Mus musculus Ubiquitin-conjugating enzyme E2 variant 1 (Ube2v1) [Q9CZY3] (entries 1 to 164 of 328)

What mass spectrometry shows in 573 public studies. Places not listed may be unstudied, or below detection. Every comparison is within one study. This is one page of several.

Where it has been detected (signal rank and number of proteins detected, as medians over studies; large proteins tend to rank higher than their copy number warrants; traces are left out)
  kidney glomerulus — no. 320 of 8800 (1 study)
  oocytes — no. 220 of 3700 (3 studies, 200 to 600)
  ventral mesencephalon — no. 150 of 1500 (1 study)
  γδT17 cells — no. 310 of 6100 (1 study)
  medial forebrain bundle — no. 150 of 1500 (1 study)
  RAW264.7 cells — no. 280 of 4900 (3 studies, 200 to 660)
  caudate putamen — no. 160 of 1500 (1 study)
  olfactory bulb — no. 260 of 3600 (1 study)
  thalamus — no. 170 of 1500 (1 study)
  visceral adipose tissue — no. 340 of 6300 (2 studies, 180 to 510)
  microglia — no. 350 of 6100 (8 studies, middle half 220 to 1800)
  subcutaneous adipose tissue — no. 360 of 6200 (2 studies, 210 to 520)
  cultured microglia — no. 390 of 7000 (1 study)
  marginal zone B cells — no. 330 of 4900 (1 study)
  splenic marginal zone B cells — no. 330 of 4900 (1 study)
  immortalized bone marrow-derived macrophages — no. 280 of 3500 (3 studies, 260 to 650)
  MII oocytes — no. 350 of 5200 (2 studies, 340 to 350)
  pancreas — no. 410 of 7000 (3 studies, 400 to 1100)
  late 2-cell embryo — no. 370 of 5200 (2 studies, 340 to 400)
  glomerulus — no. 410 of 6300 (3 studies, 210 to 1300)
  late 1-cell embryo — no. 380 of 5200 (2 studies, 370 to 400)
  BV-2 cells — no. 440 of 6100 (4 studies, 240 to 3700)
  cortical neurons (Mus musculus with West Nile virus) — no. 400 of 4800 (1 study)
  intestinal crypts — no. 370 of 4100 (1 study)
  T cells — no. 460 of 6100 (3 studies, 380 to 460)
  gastrocnemius muscle — no. 320 of 3000 (4 studies, 270 to 2200)
  Hoxb8 progenitor cells — no. 400 of 4800 (1 study)
  circle of Willis — no. 370 of 4000 (1 study)
  pancreatic cancer organoids — no. 430 of 5100 (1 study)
  cytotoxic T cells — no. 490 of 6600 (5 studies, 440 to 1100)
  immortalized macrophages — no. 360 of 3400 (2 studies, 140 to 570)
  activated T cells — no. 290 of 2300 (1 study)
  striatum — no. 420 of 4500 (7 studies, 200 to 3700)
  right ventricle — no. 450 of 4900 (3 studies, 380 to 650)
  thymus — no. 570 of 7800 (3 studies, 250 to 800)
  renal proximal tubule cells — no. 300 of 2000 (1 study)
  plantaris muscle — no. 120 of 300 (1 study)
  cerebellum — no. 360 of 2800 (4 studies, 330 to 440)
  small cell lung cancer cells — no. 520 of 5700 (1 study)
  kidney abscess (Mus musculus with Staphylococcus aureus) — no. 320 of 2100 (1 study)
  C2C12 myotubes — no. 380 of 3000 (2 studies, 230 to 540)
  right atrium — no. 530 of 5500 (2 studies, 440 to 620)
  IMG microglial cells — no. 640 of 7700 (2 studies, 620 to 660)
  natural killer cells — no. 500 of 4600 (1 study)
  4-cell embryo — no. 420 of 3300 (2 studies, 330 to 510)
  left atrium — no. 540 of 5300 (2 studies, 470 to 610)
  corpus callosum — no. 540 of 5100 (2 studies, 490 to 580)
  muscle-tendon junction — no. 440 of 3400 (1 study)
  kidney tubules — no. 620 of 6600 (1 study)
  hematopoietic stem cells — no. 540 of 4900 (2 studies, 290 to 780)
  Hoxb8-derived neutrophils — no. 490 of 3900 (1 study)
  somatosensory cortex — no. 120 of 250 (1 study)
  abscess interface (Mus musculus with Staphylococcus aureus) — no. 370 of 2200 (1 study)
  cone photoreceptors — no. 270 of 1100 (1 study)
  rod photoreceptors — no. 270 of 1100 (1 study)
  preMegE bone marrow progenitors — no. 540 of 4200 (1 study)
  CD4+ T cells — no. 660 of 6100 (7 studies, 390 to 1900)
  hematopoietic progenitor cells — no. 700 of 6600 (1 study)
  dentate gyrus — no. 600 of 4700 (1 study)
  left ventricle — no. 610 of 4800 (5 studies, 370 to 730)
  muscle — no. 520 of 3500 (1 study)
  C2C12 myoblasts — no. 370 of 1700 (1 study)
  peritoneal mast cells — no. 610 of 4700 (1 study)
  tibialis anterior muscle — no. 390 of 1900 (2 studies, 300 to 470)
  cortex — no. 520 of 3400 (4 studies, 140 to 3400)
  spinal cord — no. 510 of 3300 (5 studies, 310 to 1400)
  prostate — no. 510 of 3100 (2 studies, 500 to 520)
  CD8+ T cells — no. 750 of 6700 (13 studies, middle half 680 to 1200)
  B cells — no. 640 of 4700 (2 studies, 380 to 890)
  brainstem — no. 650 of 5000 (2 studies, 250 to 1100)
  saliva — no. 490 of 2700 (1 study)
  E0771 cells — no. 730 of 6000 (1 study)
  activated splenocytes — no. 670 of 5000 (1 study)
  peritoneal exudate cells — no. 650 of 4700 (1 study)
  Pfa1 cells — no. 610 of 4100 (1 study)
  RAW264.7 cells (Mus musculus with Streptococcus suis) — no. 510 of 2800 (1 study)
  Hoxb8-derived macrophages — no. 690 of 5100 (2 studies, 440 to 950)
  cortico-hippocampal neurons — no. 600 of 3800 (1 study)
  cochlea — no. 350 of 1300 (1 study)
  motor cortex — no. 450 of 2100 (1 study)
  sublingual gland — no. 620 of 3900 (1 study)
  preCFU-E bone marrow progenitors — no. 670 of 4400 (1 study)
  forebrain — no. 430 of 1800 (1 study)
  bone marrow neutrophils — no. 620 of 3700 (2 studies, 390 to 840)
  Hepa 1-6 cells — no. 810 of 6100 (2 studies, 770 to 850)
  tear fluid — no. 380 of 1300 (2 studies, 360 to 390)
  hippocampal neurons — no. 940 of 8000 (1 study)
  spinal cord stem cell cultures — no. 740 of 4900 (1 study)
  MPC3 cells — no. 540 of 2500 (1 study)
  lens — no. 610 of 3100 (2 studies, 580 to 650)
  fibroblasts — no. 770 of 4800 (1 study)
  frontal cortex — no. 610 of 2800 (2 studies, 450 to 760)
  TtT/GF cells — no. 510 of 2000 (1 study)
  neural stem cells — no. 960 of 6500 (2 studies, 760 to 1200)
  embryonic fibroblasts — no. 820 of 4700 (21 studies, middle half 540 to 1000)
  neural progenitor cells — no. 580 of 2400 (3 studies, 210 to 670)
  cerebral cortex — no. 760 of 4000 (10 studies, middle half 590 to 1000)
  pericytes — no. 860 of 5000 (1 study)
  Purkinje cells — no. 620 of 2600 (1 study)
  MutuDC cells — no. 970 of 6400 (1 study)
  bone marrow-derived macrophages — no. 730 of 3600 (9 studies, middle half 420 to 1100)
  morula — no. 490 of 1600 (3 studies, 320 to 490)
  nucleus accumbens — no. 490 of 1500 (3 studies, 160 to 3700)
  NIH-3T3 cells — no. 850 of 4600 (6 studies, 470 to 2800)
  cortical neurons — no. 890 of 4900 (7 studies, 410 to 2000)
  Pfa1 embryonic fibroblasts — no. 670 of 2800 (1 study)
  aortic arch — no. 560 of 1900 (2 studies, 380 to 760)
  1-cell embryo — no. 500 of 1500 (1 study)
  AML cells — no. 970 of 5600 (1 study)
  mIMCD-3 cells — no. 890 of 4700 (1 study)
  rectus femoris muscle — no. 680 of 2700 (1 study)
  tail tendon — no. 630 of 2300 (1 study)
  spermatogonia — no. 1000 of 5900 (2 studies, 410 to 1600)
  Paneth cells — no. 900 of 4600 (1 study)
  quadriceps muscle — no. 740 of 3100 (3 studies, 270 to 2300)
  8-cell embryo — no. 500 of 1400 (3 studies, 340 to 720)
  Paneth cells (Mus musculus with Salmonella enterica) — no. 900 of 4600 (1 study)
  submandibular gland — no. 840 of 3900 (1 study)
  ileum — no. 820 of 3600 (2 studies, 430 to 1200)
  brain — no. 940 of 4700 (28 studies, middle half 450 to 2100)
  brown adipose tissue — no. 900 of 4300 (7 studies, 580 to 1600)
  retinal progenitor cells — no. 940 of 4700 (1 study)
  retina — no. 750 of 3000 (15 studies, middle half 490 to 980)
  colonic mucus — no. 540 of 1500 (1 study)
  2-cell embryo — no. 530 of 1500 (1 study)
  cerebrospinal fluid — no. 630 of 2100 (2 studies, 530 to 740)
  naive CD8+ T cells — no. 960 of 4700 (2 studies, 350 to 1600)
  epididymal white adipose tissue — no. 940 of 4400 (3 studies, 500 to 1100)
  distal colon — no. 1100 of 6000 (1 study)
  kidney medullary cells — no. 920 of 4200 (1 study)
  colon — no. 840 of 3400 (9 studies, middle half 720 to 1100)
  peripheral nerve — no. 780 of 2900 (1 study)
  RIL-175 cells — no. 630 of 1900 (1 study)
  kidney (Mus musculus with Mouse kidney parvovirus) — no. 670 of 2100 (1 study)
  GT1-7 cells — no. 900 of 3700 (1 study)
  muscle satellite cells — no. 780 of 2700 (1 study)
  heart infarct border zone — no. 830 of 2900 (1 study)
  astrocytes — no. 1300 of 6800 (2 studies, 570 to 2000)
  proximal colon — no. 1200 of 5900 (1 study)
  colon crypt stem cells — no. 620 of 1600 (1 study)
  activated CD4+ T cells — no. 1000 of 4400 (1 study)
  bone marrow monocytes — no. 1000 of 4100 (1 study)
  ileum (Mus musculus with Schistosoma mansoni) — no. 520 of 1100 (1 study)
  testis — no. 1300 of 6800 (6 studies, 150 to 2400)
  blastocyst — no. 1000 of 4300 (4 studies, 330 to 2500)
  embryonic stem cells — no. 1100 of 4900 (21 studies, middle half 480 to 1800)
  lung neutrophils — no. 980 of 3800 (1 study)
  spermatocytes — no. 1300 of 7000 (1 study)
  cecum — no. 1100 of 4200 (1 study)
  pre-B cells — no. 890 of 3000 (2 studies, 630 to 1200)
  kidney cortex — no. 680 of 1700 (2 studies, 320 to 1000)
  liver — no. 1100 of 4800 (53 studies, middle half 820 to 2000)
  aorta — no. 990 of 3600 (3 studies, 340 to 1400)
  colon secretory progenitor cells — no. 560 of 1100 (1 study)
  triceps brachii muscle — no. 750 of 2000 (1 study)
  activated B cells — no. 1500 of 7800 (2 studies, 540 to 2400)
  pancreatic islets — no. 1300 of 5900 (5 studies, 380 to 3200)
  primary myoblasts — no. 1300 of 6000 (1 study)
  tenocytes — no. 1300 of 6200 (1 study)
  colon enterocytes — no. 650 of 1500 (1 study)
  hypothalamus — no. 790 of 2200 (4 studies, 200 to 1100)
  bone marrow-derived dendritic cells (Mus musculus with Murine coronavirus) — no. 870 of 2600 (1 study)
  skeletal muscle — no. 1000 of 3500 (10 studies, middle half 600 to 2100)
  round spermatids — no. 1500 of 7000 (1 study)